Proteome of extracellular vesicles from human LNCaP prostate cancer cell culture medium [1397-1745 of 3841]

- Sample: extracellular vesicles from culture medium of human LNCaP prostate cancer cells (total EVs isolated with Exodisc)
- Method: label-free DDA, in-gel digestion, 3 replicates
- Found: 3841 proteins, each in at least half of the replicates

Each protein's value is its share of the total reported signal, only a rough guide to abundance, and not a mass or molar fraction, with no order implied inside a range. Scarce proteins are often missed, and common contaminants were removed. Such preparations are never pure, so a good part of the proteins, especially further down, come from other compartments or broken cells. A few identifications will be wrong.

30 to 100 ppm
- AACS (Acetoacetyl-CoA synthetase)	annotated in: cytoplasm and cytosol
- AARS2 (Alanine--tRNA ligase, mitochondrial)	annotated in: mitochondrion
- ACADM (Medium-chain specific acyl-CoA dehydrogenase, mitochondrial)	annotated in: mitochondrion
- ACOX1 (Peroxisomal acyl-coenzyme A oxidase 1)	annotated in: peroxisome
- ACSL3 (Fatty acid CoA ligase Acsl3)	annotated in: mitochondrion and peroxisome
- ACSS2 (Acetyl-coenzyme A synthetase, cytoplasmic)	annotated in: cytoplasm and cytosol
- ADAM17 (Disintegrin and metalloproteinase domain-containing protein 17)	annotated in: cell membrane
- ADNP (Activity-dependent neuroprotector homeobox protein)	annotated in: nucleus and chromosome
- AGO2 (Protein argonaute-2)	annotated in: cytoplasm and p-body
- AHCYL1 (S-adenosylhomocysteine hydrolase-like protein 1)	annotated in: endoplasmic reticulum and cytoplasm
- AK3 (GTP:AMP phosphotransferase AK3, mitochondrial)	annotated in: mitochondrion
- ALCAM (CD166 antigen)	annotated in: cell membrane and cell projection
- ANKFY1 (Rabankyrin-5)	annotated in: cytoplasm and endosome membrane
- AP1S1 (AP-1 complex subunit sigma-1A)	annotated in: Golgi and cytoplasmic vesicle membrane
- APPL1 (DCC-interacting protein 13-alpha)	annotated in: early endosome membrane and nucleus
- ARFGEF3 (Brefeldin A-inhibited guanine nucleotide-exchange protein 3)	annotated in: cytoplasm and cytoplasmic vesicle
- ARMT1 (Damage-control phosphatase ARMT1)
- ARPC1B (Actin-related protein 2/3 complex subunit 1B)	annotated in: cytoplasm and cytoskeleton
- ARPC3 (Actin-related protein 2/3 complex subunit 3)	annotated in: cytoplasm and cytoskeleton
- ASPH (Aspartyl/asparaginyl beta-hydroxylase)	annotated in: endoplasmic reticulum and sarcoplasmic reticulum membrane
- ATAD3A (ATPase family AAA domain-containing protein 3A)	annotated in: mitochondrion
- ATP6V1H (V-type proton ATPase subunit H)	annotated in: cytoplasmic vesicle and clathrin-coated vesicle membrane
- B4GALNT4 (N-acetyl-beta-glucosaminyl-glycoprotein 4-beta-N-acetylgalactosaminyltransferase 1)	annotated in: Golgi
- B4GAT1 (Beta-1,4-glucuronyltransferase 1)	annotated in: Golgi
- BCCIP (BRCA2 and CDKN1A-interacting protein)	annotated in: nucleus and cytoplasm
- BDH2 (Dehydrogenase/reductase SDR family member 6)	annotated in: cytoplasm
- BID (BH3-interacting domain death agonist)	annotated in: cytoplasm and mitochondrion
- C11orf54 (Ester hydrolase C11orf54)	annotated in: nucleus and cytoplasm
- C11orf68 (UPF0696 protein C11orf68)
- CAPN2 (Calpain-2 catalytic subunit)	annotated in: cytoplasm and cell membrane
- CAPN7 (Calpain-7)	annotated in: nucleus
- CBX3 (Chromobox protein homolog 3)	annotated in: nucleus
- CCDC88B (Coiled-coil domain-containing protein 88B)	annotated in: membrane and cytoplasm
- CD276 (CD276 antigen)	annotated in: membrane
- CD47 (Leukocyte surface antigen CD47)	annotated in: cell membrane
- CDC5L (Cell division cycle 5-like protein)	annotated in: nucleus and cytoplasm
- CDCP1 (CUB domain-containing protein 1)	annotated in: cell membrane and secreted
- CDK4 (Cyclin-dependent kinase 4)	annotated in: cytoplasm and nucleus
- CGN (Cingulin)	annotated in: cell junction and tight junction
- CHD4 (Chromodomain-helicase-DNA-binding protein 4)	annotated in: nucleus and cytoplasm
- CHMP2A (Charged multivesicular body protein 2a)	annotated in: late endosome membrane and nucleus
- CHORDC1 (Cysteine and histidine-rich domain-containing protein 1)
- CISD2 (CDGSH iron-sulfur domain-containing protein 2)	annotated in: endoplasmic reticulum and mitochondrion
- CLASP1 (CLIP-associating protein 1)	annotated in: cytoplasm and cytoskeleton
- CLIC4 (Chloride intracellular channel protein 4)	annotated in: cytoplasm and cytoskeleton
- CMAS (N-acylneuraminate cytidylyltransferase)	annotated in: nucleus
- CMPK1 (UMP-CMP kinase)	annotated in: nucleus and cytoplasm
- COG1 (Conserved oligomeric Golgi complex subunit 1)	annotated in: Golgi
- COG2 (Conserved oligomeric Golgi complex subunit 2)	annotated in: Golgi
- COG3 (Conserved oligomeric Golgi complex subunit 3)	annotated in: Golgi
- COL6A2 (Collagen alpha-2(VI) chain)	annotated in: secreted and extracellular space
- COQ8A (Atypical kinase COQ8A, mitochondrial)	annotated in: mitochondrion
- COX4I1 (Cytochrome c oxidase subunit 4 isoform 1, mitochondrial)	annotated in: mitochondrion
- CPA4 (Carboxypeptidase A4)	annotated in: secreted
- CPT2 (Carnitine O-palmitoyltransferase 2, mitochondrial)	annotated in: mitochondrion
- CTPS2 (CTP synthase 2)
- CUL1 (Cullin-1)
- CUL3 (Cullin-3)	annotated in: nucleus and Golgi
- CYC1 (Cytochrome c1, heme protein, mitochondrial)	annotated in: mitochondrion
- DAG1 (Dystroglycan 1)	annotated in: secreted and extracellular space
- DARS2 (Aspartate--tRNA ligase, mitochondrial)	annotated in: mitochondrion
- DCTN3 (Dynactin subunit 3)	annotated in: cytoplasm and cytoskeleton
- DCTN4 (Dynactin subunit 4)	annotated in: cytoplasm and cytoskeleton
- DDAH1 (N(G),N(G)-dimethylarginine dimethylaminohydrolase 1)
- DEK (Protein DEK)	annotated in: nucleus
- DKC1 (H/ACA ribonucleoprotein complex subunit DKC1)	annotated in: nucleus and nucleolus
- DLAT (Dihydrolipoyllysine-residue acetyltransferase component of pyruvate dehydrogenase complex, mitochondrial)	annotated in: mitochondrion
- DNAJC13 (DnaJ homolog subfamily C member 13)	annotated in: early endosome and early endosome membrane
- DNAJC9 (DnaJ homolog subfamily C member 9)	annotated in: nucleus and cytoplasm
- DSTN (Destrin)
- ECI1 (Enoyl-CoA delta isomerase 1, mitochondrial)	annotated in: mitochondrion
- ECM1 (Extracellular matrix protein 1)	annotated in: secreted and extracellular space
- EDIL3 (EGF-like repeat and discoidin I-like domain-containing protein 3)	annotated in: secreted
- EFHD2 (EF-hand domain-containing protein D2)	annotated in: membrane raft
- EGFR (Epidermal growth factor receptor)	annotated in: cell membrane and endoplasmic reticulum
- EHMT2 (Histone-lysine N-methyltransferase EHMT2)	annotated in: nucleus and chromosome
- EIF1AY (Eukaryotic translation initiation factor 1A, Y-chromosomal)	annotated in: cytoplasm
- EIF4H (Eukaryotic translation initiation factor 4H)	annotated in: cytoplasm and perinuclear region
- ELAC2 (Zinc phosphodiesterase ELAC protein 2)	annotated in: mitochondrion and nucleus
- EMC1 (ER membrane protein complex subunit 1)	annotated in: endoplasmic reticulum
- EPHA2 (Ephrin type-A receptor 2)	annotated in: cell membrane and cell projection
- EPM2AIP1 (EPM2A-interacting protein 1)	annotated in: endoplasmic reticulum
- ERP29 (Endoplasmic reticulum resident protein 29)	annotated in: endoplasmic reticulum and melanosome
- ESYT2 (Extended synaptotagmin-2)	annotated in: cell membrane and endoplasmic reticulum
- FAHD1 (Oxaloacetate tautomerase FAHD1, mitochondrial)	annotated in: mitochondrion and cytoplasm
- FAM91A1 (Protein FAM91A1)	annotated in: Golgi and cytoplasmic vesicle
- FARP1 (FERM, ARHGEF and pleckstrin domain-containing protein 1)	annotated in: cell membrane and synapse
- FBXL18 (F-box/LRR-repeat protein 18)
- FBXO22 (F-box only protein 22)	annotated in: cytoplasm and nucleus
- FCGBP (IgGFc-binding protein)	annotated in: secreted
- FCSK (L-fucose kinase)
- FDXR (NADPH:adrenodoxin oxidoreductase, mitochondrial)	annotated in: mitochondrion
- FKBP3 (Peptidyl-prolyl cis-trans isomerase FKBP3)	annotated in: nucleus
- FLOT1 (Flotillin-1)	annotated in: cell membrane and endosome
- FN3K (Fructosamine-3-kinase)
- FNTA (Protein farnesyltransferase/geranylgeranyltransferase type-1 subunit alpha)
- FXR1 (RNA-binding protein FXR1)	annotated in: cytoplasm and cytoplasmic ribonucleoprotein granule
- G3BP2 (Ras GTPase-activating protein-binding protein 2)	annotated in: cytoplasm and stress granule
- GALNT2 (Polypeptide N-acetylgalactosaminyltransferase 2)	annotated in: Golgi and secreted
- GATD3B (Glutamine amidotransferase-like class 1 domain-containing protein 3B, mitochondrial)
- GCC1 (GRIP and coiled-coil domain-containing protein 1)	annotated in: cytoplasm and Golgi
- GET3 (ATPase GET3)	annotated in: cytoplasm and endoplasmic reticulum
- GFM1 (Elongation factor G, mitochondrial)	annotated in: mitochondrion
- GGT1 (Glutathione hydrolase 1 proenzyme)	annotated in: cell membrane
- GMDS (GDP-mannose 4,6 dehydratase)
- GPX4 (Phospholipid hydroperoxide glutathione peroxidase GPX4)	annotated in: mitochondrion and cytoplasm
- GSTA1 (Glutathione S-transferase A1)	annotated in: cytoplasm
- GSTK1 (Glutathione S-transferase kappa 1)	annotated in: peroxisome
- GTPBP4 (GTP-binding protein 4)	annotated in: nucleus and nucleolus
- GYS1 (Glycogen [starch] synthase, muscle)
- H1-5 (Histone H1.5)	annotated in: nucleus and chromosome
- H2AC4 (Histone H2A type 1-B/E)	annotated in: nucleus and chromosome
- HAL (Histidine ammonia-lyase)
- HDAC1 (Histone deacetylase 1)	annotated in: nucleus
- HDGFL2 (Hepatoma-derived growth factor-related protein 2)	annotated in: nucleus and cytoplasm
- HDGFL3 (Hepatoma-derived growth factor-related protein 3)	annotated in: nucleus
- HLA-C (HLA class I histocompatibility antigen, C alpha chain)	annotated in: cell membrane and endoplasmic reticulum
- HM13 (Signal peptide peptidase)	annotated in: endoplasmic reticulum and membrane
- HNRNPA0 (Heterogeneous nuclear ribonucleoprotein A0)	annotated in: nucleus
- HOOK3 (Protein Hook homolog 3)	annotated in: cytoplasm and cytoskeleton
- HS6ST2 (Heparan-sulfate 6-O-sulfotransferase 2)	annotated in: membrane
- HSD17B10 (3-hydroxyacyl-CoA dehydrogenase type-2)	annotated in: mitochondrion
- HSPBP1 (Hsp70-binding protein 1)
- HTRA1 (Serine protease HTRA1)	annotated in: cell membrane and secreted
- IGHD (Immunoglobulin heavy constant delta)	annotated in: secreted and cell membrane
- INTS2 (Integrator complex subunit 2)	annotated in: nucleus and cytoplasm
- IPO4 (Importin-4)	annotated in: cytoplasm and nucleus
- IRF3 (Interferon regulatory factor 3)	annotated in: cytoplasm and nucleus
- ISOC1 (Isochorismatase domain-containing protein 1)
- JCHAIN (Immunoglobulin J chain)	annotated in: secreted
- KHDRBS3 (KH domain-containing, RNA-binding, signal transduction-associated protein 3)	annotated in: nucleus
- LAMP1 (Lysosome-associated membrane glycoprotein 1)	annotated in: lysosome and endosome membrane
- LARP1 (La-related protein 1)	annotated in: cytoplasm and cytoplasmic granule
- LARP7 (La-related protein 7)	annotated in: nucleus and nucleoplasm
- LAS1L (Ribosomal biogenesis protein LAS1L)	annotated in: nucleus and nucleolus
- LENG9 (Leukocyte receptor cluster member 9)
- LMAN2L (VIP36-like protein)	annotated in: endoplasmic reticulum and Golgi
- LRRC59 (Leucine-rich repeat-containing protein 59)	annotated in: microsome membrane and endoplasmic reticulum
- LRSAM1 (E3 ubiquitin-protein ligase LRSAM1)	annotated in: cytoplasm
- LUC7L2 (Putative RNA-binding protein Luc7-like 2)	annotated in: nucleus and nucleoplasm
- MAGOHB (Protein mago nashi homolog 2)	annotated in: nucleus
- MAN2C1 (Alpha-mannosidase 2C1)	annotated in: cytoplasm
- MANF (Mesencephalic astrocyte-derived neurotrophic factor)	annotated in: secreted and endoplasmic reticulum
- MAPRE1 (Microtubule-associated protein RP/EB family member 1)	annotated in: cytoplasm and cytoskeleton
- MCTS1 (Malignant T-cell-amplified sequence 1)	annotated in: cytoplasm
- MET (Hepatocyte growth factor receptor)	annotated in: membrane and secreted
- METAP2 (Methionine aminopeptidase 2)	annotated in: cytoplasm
- MLKL (Mixed lineage kinase domain-like protein)	annotated in: cytoplasm and cell membrane
- MRPS22 (Small ribosomal subunit protein mS22)	annotated in: mitochondrion
- MRPS31 (Small ribosomal subunit protein mS31)	annotated in: mitochondrion
- MTA1 (Metastasis-associated protein MTA1)	annotated in: nucleus and cytoplasm
- MTDH (Protein LYRIC)	annotated in: endoplasmic reticulum and nucleus
- MYO1D (Unconventional myosin-Id)	annotated in: cytoplasm and perikaryon
- NAA10 (N-alpha-acetyltransferase 10)	annotated in: cytoplasm and nucleus
- NAA50 (N-alpha-acetyltransferase 50)	annotated in: cytoplasm and nucleus
- NASP (Nuclear autoantigenic sperm protein)	annotated in: cytoplasm and nucleus
- NAT10 (RNA cytidine acetyltransferase)	annotated in: nucleus and nucleolus
- NAXE (NAD(P)H-hydrate epimerase)	annotated in: mitochondrion and secreted
- NCKAP1 (Nck-associated protein 1)	annotated in: cell membrane and cell projection
- NDUFA9 (NADH dehydrogenase [ubiquinone] 1 alpha subcomplex subunit 9, mitochondrial)	annotated in: mitochondrion
- NDUFS3 (NADH dehydrogenase [ubiquinone] iron-sulfur protein 3, mitochondrial)	annotated in: mitochondrion
- NHERF1 (Na(+)/H(+) exchange regulatory cofactor NHE-RF1)	annotated in: cytoplasm and apical cell membrane
- NIF3L1 (NIF3-like protein 1)	annotated in: cytoplasm and nucleus
- NIT1 (Deaminated glutathione amidase)	annotated in: mitochondrion and cytoplasm
- NPC1 (NPC intracellular cholesterol transporter 1)	annotated in: late endosome membrane and lysosome
- NPLOC4 (Nuclear protein localization protein 4 homolog)	annotated in: cytoplasm and cytosol
- NUCKS1 (Nuclear ubiquitous casein and cyclin-dependent kinase substrate 1)	annotated in: nucleus and chromosome
- NUP133 (Nuclear pore complex protein Nup133)	annotated in: nucleus and nuclear pore complex
- NUP155 (Nuclear pore complex protein Nup155)	annotated in: nucleus and nuclear pore complex
- NXF1 (Nuclear RNA export factor 1)	annotated in: nucleus and nucleoplasm
- OSBPL8 (Oxysterol-binding protein-related protein 8)	annotated in: endoplasmic reticulum and nucleus
- PAK2 (Serine/threonine-protein kinase PAK 2)	annotated in: cytoplasm and nucleus
- PAK4 (Serine/threonine-protein kinase PAK 4)	annotated in: cytoplasm
- PALS2 (Protein PALS2)	annotated in: membrane
- PDHA1 (Pyruvate dehydrogenase E1 component subunit alpha, somatic form, mitochondrial)	annotated in: mitochondrion
- PDLIM5 (PDZ and LIM domain protein 5)	annotated in: postsynaptic density and presynapse
- PDPR (Pyruvate dehydrogenase phosphatase regulatory subunit, mitochondrial)	annotated in: mitochondrion
- PES1 (Pescadillo homolog)	annotated in: nucleus and nucleolus
- PFKFB3 (6-phosphofructo-2-kinase/fructose-2,6-bisphosphatase 3)
- PFN2 (Profilin-2)	annotated in: cytoplasm and cytoskeleton
- PHPT1 (14 kDa phosphohistidine phosphatase)	annotated in: cytoplasm
- PI4K2A (Phosphatidylinositol 4-kinase type 2-alpha)	annotated in: Golgi and membrane raft
- PIGT (GPI-anchor transamidase component PIGT)	annotated in: endoplasmic reticulum
- PIGU (GPI-anchor transamidase component PIGU)	annotated in: endoplasmic reticulum
- PIK3R2 (Phosphatidylinositol 3-kinase regulatory subunit beta)
- PITPNA (Phosphatidylinositol transfer protein alpha isoform)	annotated in: cytoplasm and nucleus
- PITPNB (Phosphatidylinositol transfer protein beta isoform)	annotated in: Golgi and endoplasmic reticulum
- PLCB4 (1-phosphatidylinositol 4,5-bisphosphate phosphodiesterase beta-4)	annotated in: cell membrane
- PLD3 (5'-3' exonuclease PLD3)	annotated in: endoplasmic reticulum and lysosome
- PLEKHB2 (Pleckstrin homology domain-containing family B member 2)	annotated in: recycling endosome membrane
- PLXNB2 (Plexin-B2)	annotated in: cell membrane
- PML (Protein PML)	annotated in: nucleus and nucleoplasm
- PMPCB (Mitochondrial-processing peptidase subunit beta)	annotated in: mitochondrion
- PNPT1 (Polyribonucleotide nucleotidyltransferase 1, mitochondrial)	annotated in: cytoplasm and mitochondrion
- POLDIP2 (Polymerase delta-interacting protein 2)	annotated in: mitochondrion and nucleus
- PPCS (Phosphopantothenate--cysteine ligase)
- PPOX (Protoporphyrinogen oxidase)	annotated in: mitochondrion
- PPP2R5E (Serine/threonine-protein phosphatase 2A 56 kDa regulatory subunit epsilon isoform)	annotated in: cytoplasm
- PPP6R3 (Serine/threonine-protein phosphatase 6 regulatory subunit 3)	annotated in: cytoplasm and nucleus
- PRCP (Lysosomal Pro-X carboxypeptidase)	annotated in: lysosome
- PRKAR1A (cAMP-dependent protein kinase type I-alpha regulatory subunit)	annotated in: cell membrane
- PRKCD (Protein kinase C delta type)	annotated in: cytoplasm and perinuclear region
- PRKCSH (Glucosidase 2 subunit beta)	annotated in: endoplasmic reticulum
- PRPF3 (U4/U6 small nuclear ribonucleoprotein Prp3)	annotated in: nucleus
- PRPF4 (U4/U6 small nuclear ribonucleoprotein Prp4)	annotated in: nucleus
- PRPSAP1 (Phosphoribosyl pyrophosphate synthase-associated protein 1)
- PRRC1 (Protein PRRC1)	annotated in: Golgi and cytoplasm
- PSIP1 (PC4 and SFRS1-interacting protein)	annotated in: nucleus
- PSME4 (Proteasome activator complex subunit 4)	annotated in: cytoplasm and cytosol
- PSPC1 (Paraspeckle component 1)	annotated in: nucleus and nucleolus
- PSPH (Phosphoserine phosphatase)	annotated in: cytoplasm and cytosol
- PTER (N-acetyltaurine hydrolase)	annotated in: cytoplasm and cytosol
- PUM3 (Pumilio homolog 3)	annotated in: nucleus and nucleolus
- QDPR (Dihydropteridine reductase)
- RAB3GAP1 (Rab3 GTPase-activating protein catalytic subunit)	annotated in: cytoplasm and endoplasmic reticulum
- RAB4A (Ras-related protein Rab-4A)	annotated in: membrane and cytoplasm
- RBM39 (RNA-binding protein 39)	annotated in: nucleus
- RBM4 (RNA-binding protein 4)	annotated in: nucleus and nucleolus
- RDX (Radixin)	annotated in: cell membrane and cytoplasm
- RFX1 (MHC class II regulatory factor RFX1)	annotated in: nucleus
- RHOA (Transforming protein RhoA)	annotated in: cell membrane and cytoplasm
- ROCK1 (Rho-associated protein kinase 1)	annotated in: cytoplasm and cytoskeleton
- RPL10 (Large ribosomal subunit protein uL16)	annotated in: cytoplasm
- RPL19 (Large ribosomal subunit protein eL19)	annotated in: cytoplasm
- RPL35A (Large ribosomal subunit protein eL33)	annotated in: cytoplasm
- RPRD2 (Regulation of nuclear pre-mRNA domain-containing protein 2)
- RPS12 (Small ribosomal subunit protein eS12)	annotated in: cytoplasm and nucleus
- RPS19 (Small ribosomal subunit protein eS19)	annotated in: cytoplasm and nucleus
- RPS6KA3 (Ribosomal protein S6 kinase alpha-3)	annotated in: nucleus and cytoplasm
- RRM2B (Ribonucleoside-diphosphate reductase subunit M2 B)	annotated in: cytoplasm and nucleus
- RRP12 (RRP12-like protein)	annotated in: nucleus and nucleolus
- RSL1D1 (Ribosomal L1 domain-containing protein 1)	annotated in: nucleus and nucleolus
- RSU1 (Ras suppressor protein 1)
- RTCA (RNA 3'-terminal phosphate cyclase)	annotated in: nucleus and nucleoplasm
- RTF1 (RNA polymerase-associated protein RTF1 homolog)	annotated in: nucleus and nucleoplasm
- SAMHD1 (Deoxynucleoside triphosphate triphosphohydrolase SAMHD1)	annotated in: nucleus and chromosome
- SART1 (U4/U6.U5 tri-snRNP-associated protein 1)	annotated in: nucleus
- SCAMP2 (Secretory carrier-associated membrane protein 2)	annotated in: Golgi and recycling endosome membrane
- SCRIB (Protein scribble homolog)	annotated in: cell membrane and cell junction
- SDR39U1 (Epimerase family protein SDR39U1)
- SEC63 (Translocation protein SEC63 homolog)	annotated in: endoplasmic reticulum
- SEMA3C (Semaphorin-3C)	annotated in: secreted
- SEMA4B (Semaphorin-4B)	annotated in: membrane
- SEPTIN5 (Septin-5)	annotated in: cytoplasm and cytoskeleton
- SF1 (Splicing factor 1)	annotated in: nucleus
- SF3A3 (Splicing factor 3A subunit 3)	annotated in: nucleus
- SH3GL1 (Endophilin-A2)	annotated in: cytoplasm and early endosome membrane
- SHBG (Sex hormone-binding globulin)	annotated in: secreted
- SHPK (Sedoheptulokinase)	annotated in: cytoplasm
- SKIC2 (Superkiller complex protein 2)	annotated in: nucleus and cytoplasm
- SLC1A5 (Neutral amino acid transporter B(0))	annotated in: cell membrane and melanosome
- SLC25A1 (Tricarboxylate transport protein, mitochondrial)	annotated in: mitochondrion
- SLC25A13 (Electrogenic aspartate/glutamate antiporter SLC25A13, mitochondrial)	annotated in: mitochondrion
- SLC44A4 (Choline transporter-like protein 4)	annotated in: membrane and apical cell membrane
- SLITRK3 (SLIT and NTRK-like protein 3)	annotated in: membrane
- SMARCA4 (SWI/SNF-related matrix-associated actin-dependent regulator of chromatin subfamily A member 4)	annotated in: nucleus
- SMARCA5 (SWI/SNF-related matrix-associated actin-dependent regulator of chromatin subfamily A member 5)	annotated in: nucleus and chromosome
- SNRNP40 (U5 small nuclear ribonucleoprotein 40 kDa protein)	annotated in: nucleus
- SNRPB (Small nuclear ribonucleoprotein-associated proteins B and B')	annotated in: cytoplasm and cytosol
- SNRPD2 (Small nuclear ribonucleoprotein Sm D2)	annotated in: cytoplasm and cytosol
- SNX18 (Sorting nexin-18)	annotated in: endomembrane system and endosome membrane
- SNX3 (Sorting nexin-3)	annotated in: early endosome and cytoplasmic vesicle
- SON (Protein SON)	annotated in: nucleus
- SPG7 (Mitochondrial inner membrane m-AAA protease component paraplegin)	annotated in: mitochondrion
- SPOCK1 (Testican-1)	annotated in: secreted and extracellular space
- SPR (Sepiapterin reductase)	annotated in: cytoplasm
- SRP54 (Signal recognition particle subunit SRP54)	annotated in: nucleus and cytoplasm
- SRR (Serine racemase)
- SSR4 (Translocon-associated protein subunit delta)	annotated in: endoplasmic reticulum
- STAU1 (Double-stranded RNA-binding protein Staufen homolog 1)	annotated in: cytoplasm and rough endoplasmic reticulum
- STOML2 (Stomatin-like protein 2, mitochondrial)	annotated in: cell membrane and mitochondrion
- STX4 (Syntaxin-4)	annotated in: cell membrane and cell projection
- STXBP3 (Syntaxin-binding protein 3)	annotated in: cytoplasm and cytosol
- SUMF2 (Inactive C-alpha-formylglycine-generating enzyme 2)	annotated in: endoplasmic reticulum
- SUPT16H (FACT complex subunit SPT16)	annotated in: nucleus and chromosome
- SUPT5H (Transcription elongation factor SPT5)	annotated in: nucleus
- TACO1 (Translational activator of cytochrome c oxidase 1)	annotated in: mitochondrion
- TARS2 (Threonine--tRNA ligase, mitochondrial)	annotated in: mitochondrion
- TBCB (Tubulin-folding cofactor B)	annotated in: cytoplasm and cytoskeleton
- TBK1 (Serine/threonine-protein kinase TBK1)	annotated in: cytoplasm
- TCERG1 (Transcription elongation regulator 1)	annotated in: nucleus
- TECR (Very-long-chain enoyl-CoA reductase)	annotated in: endoplasmic reticulum
- TFAM (Transcription factor A, mitochondrial)	annotated in: mitochondrion
- TGM2 (Protein-glutamine gamma-glutamyltransferase 2)	annotated in: cytoplasm and cytosol
- THRAP3 (Thyroid hormone receptor-associated protein 3)	annotated in: nucleus and nucleoplasm
- TMEM132A (Transmembrane protein 132A)	annotated in: Golgi and endoplasmic reticulum
- TMEM245 (Transmembrane protein 245)	annotated in: membrane
- TNKS1BP1 (182 kDa tankyrase-1-binding protein)	annotated in: nucleus and cytoplasm
- TNPO2 (Transportin-2)	annotated in: cytoplasm and nucleus
- TOMM70 (Mitochondrial import receptor subunit TOM70)	annotated in: mitochondrion
- TOR1B (Torsin-1B)	annotated in: endoplasmic reticulum and nucleus
- TRMT1 (tRNA (guanine(26)-N(2))-dimethyltransferase)	annotated in: mitochondrion and nucleus
- TRUB1 (Pseudouridylate synthase TRUB1)	annotated in: nucleus and cytoplasm
- TUBB2B (Tubulin beta-2B chain)	annotated in: cytoplasm and cytoskeleton
- TWF1 (Twinfilin-1)	annotated in: cytoplasm and cytoskeleton
- TXNDC17 (Thioredoxin domain-containing protein 17)	annotated in: cytoplasm
- TXNDC9 (Thioredoxin domain-containing protein 9)	annotated in: cytoplasm and nucleus
- UBE2D3 (Ubiquitin-conjugating enzyme E2 D3)	annotated in: cell membrane and endosome membrane
- UBE2E3 (Ubiquitin-conjugating enzyme E2 E3)	annotated in: nucleus and cytoplasm
- UBE2L3 (Ubiquitin-conjugating enzyme E2 L3)	annotated in: nucleus and cytoplasm
- UBTF (Nucleolar transcription factor 1)	annotated in: nucleus and nucleolus
- UCHL5 (Ubiquitin carboxyl-terminal hydrolase isozyme L5)	annotated in: cytoplasm and nucleus
- UROD (Uroporphyrinogen decarboxylase)	annotated in: cytoplasm and cytosol
- USP15 (Ubiquitin carboxyl-terminal hydrolase 15)	annotated in: cytoplasm and nucleus
- VAPB (Vesicle-associated membrane protein-associated protein B/C)	annotated in: endoplasmic reticulum
- VAV2 (Guanine nucleotide exchange factor VAV2)
- VPS26A (Vacuolar protein sorting-associated protein 26A)	annotated in: cytoplasm and endosome membrane
- VPS37D (Vacuolar protein sorting-associated protein 37D)	annotated in: late endosome membrane
- WDR3 (WD repeat-containing protein 3)	annotated in: nucleus and nucleolus
- WDR6 (tRNA (34-2'-O)-methyltransferase regulator WDR6)	annotated in: cytoplasm
- WDR75 (WD repeat-containing protein 75)	annotated in: nucleus and nucleolus
- XRN1 (5'-3' exoribonuclease 1)	annotated in: cytoplasm
- YTHDF2 (YTH domain-containing family protein 2)	annotated in: cytoplasm and cytosol
- ZC3HAV1 (Zinc finger CCCH-type antiviral protein 1)	annotated in: cytoplasm and nucleus
- ZFR (Zinc finger RNA-binding protein)	annotated in: nucleus and cytoplasm
- ZMPSTE24 (CAAX prenyl protease 1 homolog)	annotated in: endoplasmic reticulum and nucleus
- ZNFX1 (NFX1-type zinc finger-containing protein 1)	annotated in: mitochondrion and cytoplasm
- ZW10 (Centromere/kinetochore protein zw10 homolog)	annotated in: cytoplasm and endoplasmic reticulum

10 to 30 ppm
- AASDHPPT (L-aminoadipate-semialdehyde dehydrogenase-phosphopantetheinyl transferase)	annotated in: cytoplasm and cytosol
- AQR (RNA helicase aquarius)	annotated in: nucleus and nucleoplasm
- ATP5F1C (ATP synthase F(1) complex subunit gamma, mitochondrial)	annotated in: mitochondrion
- ATP5PB (ATP synthase peripheral stalk subunit b, mitochondrial)	annotated in: mitochondrion
- ATP5PO (ATP synthase peripheral stalk subunit OSCP, mitochondrial)	annotated in: mitochondrion
- CC2D1A (Coiled-coil and C2 domain-containing protein 1A)	annotated in: cytoplasm and nucleus
- COMMD2 (COMM domain-containing protein 2)	annotated in: cytoplasm
- CSNK1D (Casein kinase I isoform delta)	annotated in: cytoplasm and nucleus
- GLB1L2 (Beta-galactosidase-1-like protein 2)	annotated in: secreted
- GLMN (Glomulin)
- HINT3 (Adenosine 5'-monophosphoramidase HINT3)	annotated in: cytoplasm and nucleus
- HMGCS2 (Hydroxymethylglutaryl-CoA synthase, mitochondrial)	annotated in: mitochondrion
- M6PR (Cation-dependent mannose-6-phosphate receptor)	annotated in: lysosome
- MAEA (E3 ubiquitin-protein transferase MAEA)	annotated in: cytoplasm and nucleus
- MAP1S (Microtubule-associated protein 1S)	annotated in: nucleus and cytoplasm
- MRPL38 (Large ribosomal subunit protein mL38)	annotated in: mitochondrion
- PIP4K2C (Phosphatidylinositol 5-phosphate 4-kinase type-2 gamma)	annotated in: endoplasmic reticulum and cytoplasm
- PMM2 (Phosphomannomutase 2)	annotated in: cytoplasm
- POLR2B (DNA-directed RNA polymerase II subunit RPB2)	annotated in: nucleus
- PRKACA (cAMP-dependent protein kinase catalytic subunit alpha)	annotated in: cytoplasm and cell membrane
- RFC5 (Replication factor C subunit 5)	annotated in: nucleus
- SERPINB5 (Serpin B5)	annotated in: secreted and extracellular space
- SH3GLB2 (Endophilin-B2)	annotated in: cytoplasm
- SI (Sucrase-isomaltase, intestinal)	annotated in: apical cell membrane
- SKP1 (S-phase kinase-associated protein 1)
- SLTM (SAFB-like transcription modulator)	annotated in: nucleus
- SPG21 (Maspardin)	annotated in: cytoplasm and cytosol
- SRI (Sorcin)	annotated in: cytoplasm and sarcoplasmic reticulum membrane
- SYNE2 (Nesprin-2)	annotated in: nucleus and sarcoplasmic reticulum membrane
- TBRG4 (FAST kinase domain-containing protein 4)	annotated in: mitochondrion
- TNPO3 (Transportin-3)	annotated in: nucleus and cytoplasm